Title: Small ribosomal subunit protein bS18 (rpsR) in Escherichia coli

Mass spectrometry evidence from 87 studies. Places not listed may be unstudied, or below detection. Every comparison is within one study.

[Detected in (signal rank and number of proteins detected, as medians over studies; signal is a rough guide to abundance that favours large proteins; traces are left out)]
* cultured cells (Escherichia coli with Escherichia virus T7); rank 89 of 2700 (1 study)
* cultured cells (Escherichia coli with Escherichia phage hildybeyeler); rank 85 of 2400 (1 study)
* biofilm; rank 130 of 2100 (2 studies, 28 to 230)
* cultured cells (Escherichia coli with Eggerthella lenta); rank 140 of 1300 (1 study)
* cultured cells; rank 160 of 1600 (70 studies, middle half 76 to 240)
* cultured cells (Escherichia coli with Piromyces finnis); rank 230 of 1600 (1 study)
* adhered cells; rank 210 of 1000 (1 study)
* SNU-C5 cells (Homo sapiens with Escherichia coli); rank 4300 of 9100 (1 study)

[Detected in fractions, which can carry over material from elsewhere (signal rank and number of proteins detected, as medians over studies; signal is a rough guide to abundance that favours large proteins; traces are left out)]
* cultured cells, soluble high molecular weight fraction; rank 18 of 1800 (1 study)
* cultured cells, extracellular vesicles; rank 16 of 660 (2 studies, 8 to 23)
* cultured cells, 30S ribosomal particles; rank 28 of 1000 (1 study)
* cultured cells, ribosomes; rank 23 of 460 (2 studies, 9 to 37)
* cultured cells, soluble fraction; rank 65 of 2100 (1 study)
* cultured cells, insoluble fraction; rank 63 of 1900 (3 studies, 52 to 95)
* cultured cells, 40S particles; rank 59 of 1000 (1 study)
* cultured cells, 20S particles; rank 65 of 1100 (1 study)
* cultured cells, 50S ribosomal subunits; rank 47 of 560 (1 study)
* cultured cells, 50S ribosomal particles; rank 80 of 860 (1 study)
* cultured cells, membrane vesicles, gradient fraction 2; rank 78 of 760 (1 study)
* cultured cells, OOPS interphase; rank 110 of 1100 (1 study)
* cultured cells, Tris-soluble fraction; rank 110 of 830 (1 study)
* colony biofilm, outer membrane and extracellular matrix; rank 130 of 610 (1 study)
* cultured cells, membrane vesicles, gradient fraction 10; rank 210 of 1100 (1 study)
* cultured cells, membrane vesicles, gradient fraction 11; rank 290 of 1900 (1 study)
* cultured cells, membrane vesicles; rank 280 of 1500 (1 study)
* cultured cells, membrane vesicles, gradient fraction 8; rank 390 of 2000 (1 study)
* cultured cells, inclusion bodies; rank 300 of 1100 (1 study)
* cultured cells, membranes; rank 390 of 1600 (2 studies, 370 to 410)
* cultured cells, membrane vesicles, gradient fraction 7; rank 470 of 2000 (1 study)
* cultured cells, membrane vesicles, gradient fraction 3; rank 430 of 1600 (1 study)
* cultured cells, protein aggregates; rank 560 of 2400 (1 study)
* cultured cells, membrane vesicles, gradient fraction 6; rank 530 of 2000 (1 study)
* cultured cells, membrane vesicles, gradient fraction 5; rank 570 of 2000 (1 study)

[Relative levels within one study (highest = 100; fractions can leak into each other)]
* fractions of cultured cells: membrane vesicles, gradient fraction 2 100, membrane vesicles, gradient fraction 11 44, membrane vesicles, gradient fraction 10 40, membrane vesicles 39, down to membrane vesicles, gradient fraction 4 19
* fractions of cultured cells: Tris-soluble fraction 100, Tris/SDS-soluble fraction 23, Tris/Triton X-100-soluble fraction 8

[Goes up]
* soft HA gel (44 Pa) vs stiffer HA gel (2 kPa) — Escherichia coli K-12 cells adhered for 3 h to hyaluronic acid hydrogels — 1.9× (n=3)
* periplasmic hGH production (OmpA signal peptide) vs empty vector — Escherichia coli W3110 Δrha cells carrying a rhamnose-inducible expression vector, grown in LB — 1.6× (n=3)
* 90 min outgrowth vs stationary phase (0 min) — Escherichia coli K-12 cells growing in LB — 1.8× (n=2)
* reduced CM-AMP1 (sub-lethal) vs untreated — Escherichia coli K-12 cultures — 1.6× (n=5)
* corramycin (0.125x MIC) vs DMSO — Escherichia coli ATCC 25922 cells grown in LB to early stationary phase — 1.7× (n=4)
* EPEC-0 infection (2 h) vs uninfected — human SNU-C5 colorectal cancer cells — 15× (n=2)
* EPEC-1 infection (2 h) vs uninfected — human SNU-C5 colorectal cancer cells — 75× (n=2)
* EPEC-2 infection (2 h) vs uninfected — human SNU-C5 colorectal cancer cells — 62× (n=2)
* EPEC-1 TirAA infection (2 h) vs uninfected — human SNU-C5 colorectal cancer cells — 88× (n=2)

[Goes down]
* 20S particles vs 30S particles, both in rneΔMTS strain — 20S particles from sucrose gradients of Escherichia coli K-12 cells vs 30S ribosomal particles from sucrose gradients of Escherichia coli K-12 cells — 7× (n=3)
* RNase digestion vs no RNase — OOPS interphase (protein-RNA adducts) from UV-cross-linked Escherichia coli cells — 2× (n=4)
* tusA deletion vs wild type — Escherichia coli BW25113 cells grown anaerobically in LB with nitrate — 1.8× (n=3)
* mnmA deletion vs wild type — Escherichia coli BW25113 cells grown anaerobically in LB with nitrate — 1.8× (n=3)
* evolved K4Me2 vs K4e parental strain — engineered formatotrophic Escherichia coli K4 strains — 1.6× (n=3)
* strain LY177 vs strain BW25113, both in glucose — Escherichia coli cells grown in M9 minimal medium — 1.8× (n=3)

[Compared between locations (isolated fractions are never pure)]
* Tris/Triton X-100-soluble fraction vs Tris-soluble fraction — Escherichia coli K-12 MG1655 cells grown in LB to early stationary phase — 7.8× lower (n=3)
* Tris/SDS-soluble fraction vs Tris-soluble fraction — Escherichia coli K-12 MG1655 cells grown in LB to early stationary phase — 3.6× lower (n=3)
* outer membrane vesicles vs parent whole bacteria — Escherichia coli cultured cells — 4.4× higher (n=3)